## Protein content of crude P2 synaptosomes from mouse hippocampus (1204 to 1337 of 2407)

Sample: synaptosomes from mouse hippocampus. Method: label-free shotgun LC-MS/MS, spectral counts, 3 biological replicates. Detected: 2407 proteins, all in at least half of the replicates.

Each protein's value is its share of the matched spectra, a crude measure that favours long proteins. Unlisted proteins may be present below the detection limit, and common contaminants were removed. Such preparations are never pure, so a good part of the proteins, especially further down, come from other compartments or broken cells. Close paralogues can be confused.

Rpl19: 150 ppm, annotated in: cytoplasm; Ugp2: 150 ppm, annotated in: cytoplasm; Ide: 150 ppm, annotated in: cytoplasm and cytosol; Nrxn1: 150 ppm, detected in 2 of 3, annotated in: presynaptic cell membrane; Ctnnd1: 150 ppm, detected in 2 of 3, annotated in: cell junction and adherens junction; Map2k1: 150 ppm, detected in 2 of 3, annotated in: cytoplasm and cytoskeleton; Cnpy3: 150 ppm, detected in 2 of 3, annotated in: endoplasmic reticulum; Itgb2: 150 ppm, detected in 2 of 3, annotated in: cell membrane and membrane raft; Pacsin2: 150 ppm, detected in 2 of 3, annotated in: cytoplasm and cytoskeleton; Arhgef2: 150 ppm, detected in 2 of 3, annotated in: cytoplasm and cytoskeleton; Dmxl2: 150 ppm, annotated in: cytoplasmic vesicle and secretory vesicle; Lin7c: 150 ppm, detected in 2 of 3, annotated in: cell membrane and basolateral cell membrane; Uqcc1: 150 ppm, detected in 2 of 3, annotated in: mitochondrion and cytoplasmic vesicle; Rps19: 150 ppm, detected in 2 of 3, annotated in: cytoplasm and nucleus; Eif4g1: 150 ppm, detected in 2 of 3, annotated in: cytoplasm and nucleus; Rps15: 150 ppm, detected in 2 of 3, annotated in: cytoplasm; Fasn: 150 ppm, annotated in: cytoplasm and melanosome; Rabggta: 150 ppm, detected in 2 of 3; Sdhaf2: 150 ppm, detected in 2 of 3, annotated in: mitochondrion; Txn: 150 ppm, annotated in: nucleus and cytoplasm.
Rmnd1: 150 ppm, annotated in: mitochondrion; Thop1: 150 ppm, annotated in: cytoplasm; Eif2s1: 150 ppm, annotated in: cytoplasm and stress granule; Eef1g: 150 ppm; Ppp1cb: 150 ppm, annotated in: cytoplasm and nucleus; Hba: 150 ppm; Hapln1: 150 ppm, annotated in: secreted and extracellular space; Stum: 150 ppm, annotated in: membrane; Pdcd6: 150 ppm, annotated in: endoplasmic reticulum and cytoplasmic vesicle; Hpcal1: 150 ppm, annotated in: membrane; Mif: 150 ppm, annotated in: secreted and cytoplasm; Pam16: 150 ppm, annotated in: mitochondrion; Dnaja3: 150 ppm, annotated in: mitochondrion and cytoplasm; Ppt1: 150 ppm, annotated in: lysosome and secreted; Selenom: 150 ppm, annotated in: cytoplasm and perinuclear region; Scamp5: 150 ppm, annotated in: cell membrane and Golgi; Tpd52l2: 150 ppm, detected in 2 of 3; Dlgap4: 150 ppm, detected in 2 of 3, annotated in: membrane; Atl1: 150 ppm, detected in 2 of 3, annotated in: endoplasmic reticulum and Golgi; Camlg: 150 ppm, detected in 2 of 3, annotated in: endoplasmic reticulum.
Rps8: 150 ppm, detected in 2 of 3, annotated in: cytoplasm and membrane; Aplp2: 150 ppm, detected in 2 of 3, annotated in: cell membrane and nucleus; Ca2: 140 ppm, annotated in: cytoplasm and cell membrane; Cul1: 140 ppm; Cdk5: 140 ppm, annotated in: nucleus and cytoplasm; Rap2b: 140 ppm, annotated in: recycling endosome membrane; Snx5: 140 ppm, annotated in: endosome and early endosome; Cetn2: 140 ppm, annotated in: cytoplasm and cytoskeleton; Hsdl2: 140 ppm, annotated in: peroxisome and mitochondrion; Prpsap1: 140 ppm; Impa1: 140 ppm, annotated in: cytoplasm; Cacna2d3: 140 ppm, annotated in: membrane; Hacd3: 140 ppm, annotated in: endoplasmic reticulum; Hsd17b4: 140 ppm, annotated in: peroxisome; Rps10: 140 ppm, annotated in: cytoplasm and nucleus; Nif3l1: 140 ppm, annotated in: cytoplasm and nucleus; Tomm34: 140 ppm, annotated in: cytoplasm and mitochondrion; Sdc3: 140 ppm, annotated in: cell membrane; Cyria: 140 ppm, annotated in: membrane; Exoc8: 140 ppm, annotated in: cytoplasm and perinuclear region.
Cx3cl1: 140 ppm, detected in 2 of 3, annotated in: cell membrane and secreted; Golm2: 140 ppm, detected in 2 of 3, annotated in: membrane; Cops8: 140 ppm, detected in 2 of 3, annotated in: cytoplasm and nucleus; Lmtk3: 140 ppm, detected in 2 of 3, annotated in: membrane and cell projection; Ccdc136: 140 ppm, detected in 2 of 3, annotated in: cytoplasmic vesicle and secretory vesicle; Ube2l3: 140 ppm, detected in 2 of 3, annotated in: nucleus and cytoplasm; Ftl1: 140 ppm, detected in 2 of 3, annotated in: cytoplasm and cytoplasmic vesicle; Mrps28: 140 ppm, detected in 2 of 3, annotated in: mitochondrion; Bri3bp: 140 ppm, detected in 2 of 3, annotated in: mitochondrion; Slirp: 140 ppm, detected in 2 of 3, annotated in: mitochondrion and nucleus; Slc17a7: 140 ppm, annotated in: cytoplasmic vesicle and secretory vesicle; Psma6: 140 ppm, annotated in: cytoplasm and nucleus; Mthfd1: 140 ppm, annotated in: cytoplasm; Timm22: 140 ppm, annotated in: mitochondrion; Cpt2: 140 ppm, annotated in: mitochondrion; Dtymk: 140 ppm; Pdpr: 140 ppm, annotated in: mitochondrion; Psma5: 140 ppm, annotated in: cytoplasm and nucleus; Mapk10: 140 ppm, annotated in: cytoplasm and membrane; Chmp7: 130 ppm, annotated in: cytoplasm and nucleus.
Clic1: 130 ppm, annotated in: nucleus and cytoplasm; Armc8: 130 ppm, annotated in: nucleus and cytoplasm; Cbr3: 130 ppm, annotated in: cytoplasm; Erlin2/Erlin1: 130 ppm, annotated in: endoplasmic reticulum; Syap1: 130 ppm, annotated in: cytoplasm and perinuclear region; Dusp3: 130 ppm, annotated in: nucleus and cytoplasm; Mrpl22: 130 ppm, annotated in: mitochondrion; Vbp1: 130 ppm, annotated in: cytoplasm and nucleus; S100a1: 130 ppm, annotated in: cytoplasm and sarcoplasmic reticulum; Cox7c: 130 ppm, annotated in: mitochondrion; Arf4: 130 ppm, annotated in: Golgi and membrane; Rasal1: 130 ppm, detected in 2 of 3; Psmb3: 130 ppm, annotated in: cytoplasm and nucleus; Lrrc57: 130 ppm, annotated in: membrane; Begain: 130 ppm, detected in 2 of 3, annotated in: cytoplasm and membrane; G3bp2: 130 ppm, detected in 2 of 3, annotated in: cytoplasm and stress granule; Lnpk: 130 ppm, detected in 2 of 3, annotated in: endoplasmic reticulum; Synj2bp: 130 ppm, detected in 2 of 3, annotated in: mitochondrion and cytoplasm; Mag: 130 ppm, detected in 2 of 3, annotated in: cell membrane and membrane raft; Itm2b: 130 ppm, detected in 2 of 3, annotated in: Golgi and cell membrane.
Tnfaip8l3: 130 ppm, detected in 2 of 3, annotated in: cytoplasm and cell membrane; Scp2: 130 ppm, detected in 2 of 3, annotated in: cytoplasm and peroxisome; Phactr1: 130 ppm, detected in 2 of 3, annotated in: cytoplasm and synapse; Gpr158: 130 ppm, detected in 2 of 3, annotated in: cell membrane and postsynaptic cell membrane; Gadd45gip1: 130 ppm, detected in 2 of 3, annotated in: mitochondrion and nucleus; Pip4k2b: 130 ppm, annotated in: endoplasmic reticulum and cell membrane; Prpsap2: 130 ppm; Serpinb6: 130 ppm, detected in 2 of 3, annotated in: cytoplasm; Rab27b: 130 ppm, annotated in: membrane and late endosome; Kctd12: 130 ppm, annotated in: presynaptic cell membrane and postsynaptic cell membrane; S100b: 130 ppm, annotated in: cytoplasm and nucleus; Hsbp1: 130 ppm, annotated in: nucleus; Coro1c: 130 ppm, annotated in: cell membrane and cell projection; Tsnax: 130 ppm, annotated in: cytoplasm and perinuclear region; Lxn: 130 ppm, annotated in: cytoplasm; Psmd3: 130 ppm; Wars2: 130 ppm, annotated in: mitochondrion; Psma4: 130 ppm, annotated in: cytoplasm and nucleus; Tnpo1: 130 ppm, annotated in: cytoplasm and nucleus; Mpdu1: 130 ppm, annotated in: membrane.
Surf4: 130 ppm, annotated in: endoplasmic reticulum and Golgi; Epdr1: 130 ppm, annotated in: lysosome and secreted; Rims1: 130 ppm, annotated in: cell membrane and synapse; Psmd14: 130 ppm; Wipf3: 130 ppm, annotated in: cytoplasm; Tomm40: 130 ppm, annotated in: mitochondrion; Mrpl50: 130 ppm, annotated in: mitochondrion; Coq5: 130 ppm, annotated in: mitochondrion; Mcee: 130 ppm, annotated in: mitochondrion; Tmem126a: 130 ppm, annotated in: mitochondrion; Tmem35a: 130 ppm, annotated in: peroxisome and cytoplasmic vesicle; Capn5: 130 ppm; Adam23: 130 ppm, detected in 2 of 3, annotated in: cell membrane and secreted; Camk1d: 130 ppm, detected in 2 of 3, annotated in: cytoplasm and nucleus.